**Gallus gallus ANXA5 Annexin A5**

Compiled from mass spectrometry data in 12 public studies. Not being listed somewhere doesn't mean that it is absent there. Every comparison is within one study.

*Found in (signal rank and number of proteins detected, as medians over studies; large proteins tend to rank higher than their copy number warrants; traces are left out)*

embryonic fibroblasts	#21 of 2300 (1 study)
DF-1 cells	#36 of 2800 (1 study)
DF-1 cells (Gallus gallus with Infectious bursal disease virus)	#43 of 2900 (1 study)
brain	#260 of 6300 (1 study)
liver	#450 of 3300 (2 studies, 51 to 850)
bursa of Fabricius (Gallus gallus with Reticuloendotheliosis virus)	#620 of 5600 (1 study)
skeletal muscle	#330 of 1000 (1 study)
DT40 cells	#900 of 6100 (1 study)
breast muscle	#370 of 840 (2 studies, 150 to 590)
midbrain	#1500 of 5800 (1 study)

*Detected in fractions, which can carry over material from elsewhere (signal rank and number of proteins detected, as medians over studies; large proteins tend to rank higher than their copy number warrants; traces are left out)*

pectoralis major muscle, sarcoplasmic reticulum	#420 of 1700 (1 study)

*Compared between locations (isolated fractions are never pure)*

migrasomes (collagen) vs cell body [Gallus gallus embryo cells]: 2x higher (n=3)